**PF3D7_1103100 – 60S acidic ribosomal protein P1, putative in Plasmodium falciparum [Q8IIX0]**

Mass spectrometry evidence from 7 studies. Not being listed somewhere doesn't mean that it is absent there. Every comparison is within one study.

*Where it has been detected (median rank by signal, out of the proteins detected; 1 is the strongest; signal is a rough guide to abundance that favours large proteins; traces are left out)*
- asexual blood stage (Plasmodium falciparum with Homo sapiens): rank 62 of 5900 (1 study)
- stage V gametocytes: rank 95 of 2300 (1 study)
- cultured cells: rank 160 of 3800 (2 studies, 77 to 250)
- cultured cells (Plasmodium falciparum with Homo sapiens): rank 140 of 2500 (1 study)
- gametocytes: rank 200 of 4300 (1 study)

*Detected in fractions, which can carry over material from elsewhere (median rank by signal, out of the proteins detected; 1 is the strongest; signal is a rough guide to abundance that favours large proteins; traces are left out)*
- gametocytes, 45-60% sucrose fraction: rank 230 of 1700 (1 study)
- gametocytes, 35-45% sucrose fraction: rank 250 of 1700 (1 study)
- gametocytes, 25-35% sucrose fraction: rank 450 of 1600 (1 study)

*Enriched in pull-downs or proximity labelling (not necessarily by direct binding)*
- OZ727 probe (1 h) vs DMSO [click-chemistry pull-downs of alkylated proteins from Plasmodium falciparum-infected human red blood cells]: 25x (n=6)